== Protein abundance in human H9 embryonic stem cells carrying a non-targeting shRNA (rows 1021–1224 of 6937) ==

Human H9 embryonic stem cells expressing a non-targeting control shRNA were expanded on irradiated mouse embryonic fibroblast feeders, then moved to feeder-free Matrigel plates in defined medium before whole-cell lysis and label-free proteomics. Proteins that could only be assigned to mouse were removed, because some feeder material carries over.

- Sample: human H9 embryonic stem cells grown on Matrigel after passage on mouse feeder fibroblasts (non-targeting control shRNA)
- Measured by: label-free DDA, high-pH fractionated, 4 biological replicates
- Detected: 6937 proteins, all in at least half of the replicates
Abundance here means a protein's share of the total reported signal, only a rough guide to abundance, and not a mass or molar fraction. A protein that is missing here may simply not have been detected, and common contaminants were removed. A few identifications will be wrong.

- POU domain, class 5, transcription factor 1 (POU5F1/POU5F1B) — 0.021%
- Protein LYRIC (MTDH) — 0.021%
- Sodium/potassium-transporting ATPase subunit beta-1 (ATP1B1) — 0.021%
- Thioredoxin domain-containing protein 12 (TXNDC12) — 0.021%
- RNA helicase aquarius (AQR) — 0.021%
- Eukaryotic translation initiation factor 1A, X-chromosomal (Eif1ax/Eif1a) — 0.021%
- Peroxiredoxin-4 (PRDX4) — 0.021%
- Crk-like protein (CRKL) — 0.021%
- Inactive tyrosine-protein kinase 7 (PTK7) — 0.021%
- Pyrroline-5-carboxylate reductase 2 (PYCR2) — 0.021%
- UDP-glucose 6-dehydrogenase (UGDH) — 0.021%
- Ras-related protein Ral-A (RALA) — 0.021%
- Carnitine O-palmitoyltransferase 2, mitochondrial (CPT2) — 0.021%
- Glycylpeptide N-tetradecanoyltransferase 1 (NMT1) — 0.021%
- Probable ATP-dependent RNA helicase DDX56 (DDX56) — 0.021%
- Cullin-3 (CUL3) — 0.021%
- Myosin phosphatase Rho-interacting protein (MPRIP) — 0.021%
- Nuclear pore complex protein Nup88 (NUP88) — 0.021%
- Guanine nucleotide-binding protein G(s) subunit alpha isoforms short (GNAS) — 0.021%
- pre-mRNA 3' end processing protein WDR33 (WDR33) — 0.021%
- FRAS1-related extracellular matrix protein 2 (FREM2) — 0.021%
- Dihydropyrimidinase-related protein 2 (DPYSL2) — 0.021%
- Rho guanine nucleotide exchange factor 2 (ARHGEF2) — 0.021%
- DNA topoisomerase 2-beta (TOP2B) — 0.021%
- Cytoskeleton-associated protein 5 (CKAP5) — 0.021%
- Exportin-T (XPOT) — 0.02%
- Transmembrane emp24 domain-containing protein 10 (TMED10) — 0.02%
- Serine/arginine-rich splicing factor 2 (Srsf2) — 0.02%
- Serine/threonine-protein kinase PAK 2 (PAK2) — 0.02%
- Large ribosomal subunit protein mL44 (MRPL44) — 0.02%
- THO complex subunit 4 (ALYREF) — 0.02%
- ATPase family AAA domain-containing protein 3A (ATAD3A) — 0.02%
- Mitochondrial-processing peptidase subunit alpha (PMPCA) — 0.02%
- Activator of 90 kDa heat shock protein ATPase homolog 1 (AHSA1) — 0.02%
- Protein transport protein Sec61 subunit beta (Sec61b) — 0.02%
- SUMO-activating enzyme subunit 1 (SAE1) — 0.02%
- Ras-related C3 botulinum toxin substrate 1 (Rac1) — 0.02%
- U3 small nucleolar RNA-associated protein 4 homolog (UTP4) — 0.02%
- Retinol dehydrogenase 11 (RDH11) — 0.02%
- Puromycin-sensitive aminopeptidase (NPEPPS) — 0.02%
- ATP-binding cassette sub-family F member 2 (ABCF2) — 0.02%
- Ran-specific GTPase-activating protein (RANBP1) — 0.02%
- Replication factor C subunit 5 (RFC5) — 0.02%
- Nardilysin (NRDC) — 0.02%
- Nck-associated protein 1 (NCKAP1) — 0.02%
- Reticulocalbin-2 (RCN2) — 0.02%
- Large neutral amino acids transporter small subunit 1 (SLC7A5) — 0.02%
- Cleavage and polyadenylation specificity factor subunit 7 (CPSF7) — 0.02%
- Eukaryotic translation initiation factor 3 subunit J (EIF3J) — 0.02%
- Large ribosomal subunit protein bL19m (MRPL19) — 0.02%
- Acetyl-CoA acetyltransferase, mitochondrial (ACAT1) — 0.02%
- Translationally-controlled tumor protein (TPT1) — 0.02%
- Protein kinase C and casein kinase substrate in neurons protein 2 (PACSIN2) — 0.02%
- Transforming protein RhoA (Rhoa) — 0.02%
- E3 ubiquitin-protein ligase SHPRH (SHPRH) — 0.02%
- F-actin-capping protein subunit alpha-1 (CAPZA1) — 0.02%
- Structural maintenance of chromosomes flexible hinge domain-containing protein 1 (SMCHD1) — 0.02%
- Testis-expressed protein 10 (TEX10) — 0.02%
- Pleiotropic regulator 1 (PLRG1) — 0.02%
- Signal peptidase complex catalytic subunit SEC11A (SEC11A) — 0.02%
- Nuclear RNA export factor 1 (NXF1) — 0.02%
- U4/U6 small nuclear ribonucleoprotein Prp3 (PRPF3) — 0.02%
- Very long-chain specific acyl-CoA dehydrogenase, mitochondrial (ACADVL) — 0.02%
- Transformer-2 protein homolog alpha (TRA2A) — 0.02%
- Isocitrate dehydrogenase [NAD] subunit alpha, mitochondrial (IDH3A) — 0.02%
- DnaJ homolog subfamily C member 11 (DNAJC11) — 0.02%
- RNA polymerase II-associated factor 1 homolog (PAF1) — 0.02%
- Fatty acyl-CoA reductase 1 (FAR1) — 0.019%
- Nucleolar complex protein 3 homolog (NOC3L) — 0.019%
- Prolyl 4-hydroxylase subunit alpha-1 (P4HA1) — 0.019%
- Endoplasmic reticulum transmembrane helix translocase (ATP13A1) — 0.019%
- 2',3'-cyclic-nucleotide 3'-phosphodiesterase (CNP) — 0.019%
- Beta-hexosaminidase subunit beta (HEXB) — 0.019%
- Stearoyl-CoA desaturase (SCD) — 0.019%
- Mitochondrial proton/calcium exchanger protein (LETM1) — 0.019%
- N-alpha-acetyltransferase 35, NatC auxiliary subunit (NAA35) — 0.019%
- Squalene monooxygenase (SQLE) — 0.019%
- Small ribosomal subunit protein mS34 (MRPS34) — 0.019%
- Early endosome antigen 1 (EEA1) — 0.019%
- Mitochondrial import receptor subunit TOM40 homolog (TOMM40) — 0.019%
- Nucleolar GTP-binding protein 2 (GNL2) — 0.019%
- Partner of Y14 and mago (PYM1) — 0.019%
- Serine/threonine-protein kinase PLK1 (PLK1) — 0.019%
- Small ribosomal subunit protein uS2m (MRPS2) — 0.019%
- NudC domain-containing protein 1 (NUDCD1) — 0.019%
- Methylcrotonoyl-CoA carboxylase beta chain, mitochondrial (MCCC2) — 0.019%
- Thymidylate kinase (DTYMK) — 0.019%
- Heat shock 70 kDa protein 14 (HSPA14) — 0.019%
- Oxysterol-binding protein 1 (OSBP) — 0.019%
- U1 small nuclear ribonucleoprotein A (SNRPA) — 0.019%
- Pyruvate dehydrogenase protein X component, mitochondrial (PDHX) — 0.019%
- Epithelial splicing regulatory protein 1 (ESRP1) — 0.019%
- RNA-binding protein with multiple splicing (RBPMS) — 0.019%
- E3 ubiquitin-protein ligase UHRF1 (UHRF1) — 0.019%
- CUGBP Elav-like family member 1 (CELF1) — 0.019%
- Coatomer subunit epsilon (COPE) — 0.019%
- Protein AATF (AATF) — 0.019%
- Vesicle-fusing ATPase (NSF) — 0.019%
- TATA-binding protein-associated factor 2N (TAF15) — 0.019%
- Proteasome subunit beta type-6 (PSMB6) — 0.019%
- Alpha-mannosidase 2 (MAN2A1) — 0.019%
- Large ribosomal subunit protein uL3 (RPL3) — 0.019%
- Small ribosomal subunit protein mS23 (MRPS23) — 0.019%
- Coiled-coil domain-containing protein 124 (CCDC124) — 0.019%
- Very-long-chain (3R)-3-hydroxyacyl-CoA dehydratase 3 (HACD3) — 0.018%
- Sphingosine-1-phosphate lyase 1 (SGPL1) — 0.018%
- Cytochrome b-c1 complex subunit Rieske, mitochondrial (UQCRFS1/UQCRFS1P1) — 0.018%
- Src substrate cortactin (CTTN) — 0.018%
- Aspartate--tRNA ligase, mitochondrial (DARS2) — 0.018%
- Amyloid-beta precursor protein (APP) — 0.018%
- Zinc finger protein 532 (ZNF532) — 0.018%
- Cullin-associated NEDD8-dissociated protein 1 (CAND1) — 0.018%
- Nucleoporin NDC1 (NDC1) — 0.018%
- Large ribosomal subunit protein uL4m (MRPL4) — 0.018%
- Large ribosomal subunit protein mL39 (MRPL39) — 0.018%
- Exosome complex component 10 (EXOSC10) — 0.018%
- Protein CDV3 homolog (CDV3) — 0.018%
- Coatomer subunit zeta-1 (Copz1) — 0.018%
- Tubulin-folding cofactor B (TBCB) — 0.018%
- RNA cytosine C(5)-methyltransferase NSUN2 (NSUN2) — 0.018%
- Nuclear pore glycoprotein p62 (NUP62) — 0.018%
- Ribonucleases P/MRP protein subunit POP1 (POP1) — 0.018%
- Tumor protein D54 (TPD52L2) — 0.018%
- Ankyrin-3 (ANK3) — 0.018%
- Histone-binding protein RBBP7 (Rbbp7) — 0.018%
- General transcription factor 3C polypeptide 3 (GTF3C3) — 0.018%
- Inner nuclear membrane protein Man1 (LEMD3) — 0.018%
- THO complex subunit 1 (THOC1) — 0.018%
- Acylglycerol kinase, mitochondrial (AGK) — 0.018%
- Small ribosomal subunit protein mS29 (DAP3) — 0.018%
- General transcription factor 3C polypeptide 1 (GTF3C1) — 0.018%
- Dynactin subunit 2 (DCTN2) — 0.018%
- NADH dehydrogenase [ubiquinone] iron-sulfur protein 3, mitochondrial (NDUFS3) — 0.018%
- Phenylalanine--tRNA ligase beta subunit (FARSB) — 0.018%
- Regulation of nuclear pre-mRNA domain-containing protein 2 (RPRD2) — 0.018%
- Large ribosomal subunit protein uL1m (MRPL1) — 0.018%
- Protein diaphanous homolog 2 (DIAPH2) — 0.018%
- Ras-related protein R-Ras2 (Rras2) — 0.018%
- U3 small nucleolar ribonucleoprotein protein IMP3 (IMP3) — 0.018%
- Guanine nucleotide-binding protein G(i) subunit alpha-2 (GNAI2) — 0.018%
- Vesicle-associated membrane protein-associated protein B/C (VAPB) — 0.018%
- Deoxynucleotidyltransferase terminal-interacting protein 2 (DNTTIP2) — 0.018%
- Formin-binding protein 1-like (FNBP1L) — 0.018%
- Microsomal glutathione S-transferase 1 (MGST1) — 0.018%
- Leucine-rich repeat-containing protein 40 (LRRC40) — 0.018%
- cAMP-dependent protein kinase type II-alpha regulatory subunit (PRKAR2A) — 0.018%
- SWI/SNF-related matrix-associated actin-dependent regulator of chromatin subfamily D member 1 (SMARCD1) — 0.018%
- DNA-directed RNA polymerases I, II, and III subunit RPABC1 (Polr2e) — 0.018%
- Kinesin-like protein KIF2C (KIF2C) — 0.018%
- Bromodomain-containing protein 3 (BRD3) — 0.018%
- Ankyrin repeat and LEM domain-containing protein 2 (ANKLE2) — 0.018%
- Pre-rRNA-processing protein TSR1 homolog (TSR1) — 0.018%
- NADH dehydrogenase [ubiquinone] 1 alpha subcomplex subunit 9, mitochondrial (NDUFA9) — 0.018%
- COP9 signalosome complex subunit 2 (Cops2) — 0.018%
- DnaJ homolog subfamily B member 11 (DNAJB11) — 0.018%
- RNA-binding protein 27 (RBM27) — 0.018%
- Acidic leucine-rich nuclear phosphoprotein 32 family member E (ANP32E) — 0.018%
- Mitochondrial 2-oxoglutarate/malate carrier protein (SLC25A11) — 0.018%
- 17S U2 SnRNP complex component HTATSF1 (HTATSF1) — 0.018%
- Delta(3,5)-Delta(2,4)-dienoyl-CoA isomerase, mitochondrial (ECH1) — 0.018%
- Large ribosomal subunit protein mL65 (MRPS30) — 0.017%
- SEC23-interacting protein (SEC23IP) — 0.017%
- Echinoderm microtubule-associated protein-like 4 (EML4) — 0.017%
- Huntingtin (HTT) — 0.017%
- Gamma-taxilin (TXLNG) — 0.017%
- Nuclear pore complex protein Nup50 (NUP50) — 0.017%
- Gem-associated protein 5 (GEMIN5) — 0.017%
- U4/U6.U5 tri-snRNP-associated protein 1 (SART1) — 0.017%
- Disks large-associated protein 5 (DLGAP5) — 0.017%
- Elongation factor G, mitochondrial (GFM1) — 0.017%
- Protein cholesin (CHLSN) — 0.017%
- Pseudouridylate synthase 1 homolog (PUS1) — 0.017%
- G2/mitotic-specific cyclin-B1 (CCNB1) — 0.017%
- Electron transfer flavoprotein subunit beta (ETFB) — 0.017%
- High mobility group nucleosome-binding domain-containing protein 5 (HMGN5) — 0.017%
- Lipolysis-stimulated lipoprotein receptor (LSR) — 0.017%
- Leucine--tRNA ligase, mitochondrial (LARS2) — 0.017%
- Low molecular weight phosphotyrosine protein phosphatase (ACP1) — 0.017%
- Probable ATP-dependent RNA helicase DDX52 (DDX52) — 0.017%
- Nuclear cap-binding protein subunit 1 (NCBP1) — 0.017%
- Medium-chain specific acyl-CoA dehydrogenase, mitochondrial (ACADM) — 0.017%
- Membrane-associated progesterone receptor component 1 (PGRMC1) — 0.017%
- Sorbitol dehydrogenase (SORD) — 0.017%
- Probable E3 ubiquitin-protein ligase IRF2BPL (IRF2BPL) — 0.017%
- Large ribosomal subunit protein bL21m (MRPL21) — 0.017%
- RNA-binding protein RO60 (RO60) — 0.017%
- E1A-binding protein p400 (EP400) — 0.017%
- Torsin-1A-interacting protein 1 (TOR1AIP1) — 0.017%
- Programmed cell death protein 5 (PDCD5) — 0.017%
- Interleukin enhancer-binding factor 3 (ILF3) — 0.017%
- Lysosome-associated membrane glycoprotein 1 (LAMP1) — 0.017%
- Casein kinase II subunit alpha' (CSNK2A2) — 0.017%
- Malignant T-cell-amplified sequence 1 (Mcts1) — 0.017%
- Transmembrane emp24 domain-containing protein 9 (TMED9) — 0.017%
- V-type proton ATPase subunit E 1 (Atp6v1e1) — 0.017%
- BEN domain-containing protein 3 (BEND3) — 0.017%
- Collagen alpha-1(XVIII) chain (COL18A1) — 0.017%
- Luc7-like protein 3 (Luc7l3) — 0.017%
- Serine/threonine-protein kinase N1 (PKN1) — 0.017%
- RNA polymerase-associated protein CTR9 homolog (CTR9) — 0.017%
- Tropomyosin alpha-3 chain (TPM3) — 0.017%
- Signal peptidase complex subunit 2 (SPCS2) — 0.017%
- General vesicular transport factor p115 (USO1) — 0.017%
- Guanine nucleotide-binding protein G(i) subunit alpha-3 (GNAI3) — 0.017%